**Selenoh – Selenoprotein H, Rattus norvegicus [A0A0G2K8K5]**

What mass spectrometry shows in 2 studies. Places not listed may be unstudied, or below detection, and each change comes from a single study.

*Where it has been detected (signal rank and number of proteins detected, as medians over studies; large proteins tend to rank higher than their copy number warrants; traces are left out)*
INS-1E cells; no. 2300 of 10000 (1 study)
heart primordium; no. 3100 of 7200 (1 study)
primitive heart tube; no. 3400 of 7100 (1 study)

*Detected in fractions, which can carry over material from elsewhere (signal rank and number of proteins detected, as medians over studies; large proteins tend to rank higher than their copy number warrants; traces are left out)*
INS-1E cells, membranes; no. 1600 of 9300 (1 study)
INS-1E cells, cytoplasm; no. 1900 of 6800 (1 study)

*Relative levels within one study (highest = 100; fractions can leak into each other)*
fractions of INS-1E cells: membranes 100, cytoplasm 79, whole 65, nucleus 22

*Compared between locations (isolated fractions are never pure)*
nucleus vs total lysate, in Rattus norvegicus INS-1E cells: 3× lower (n=3)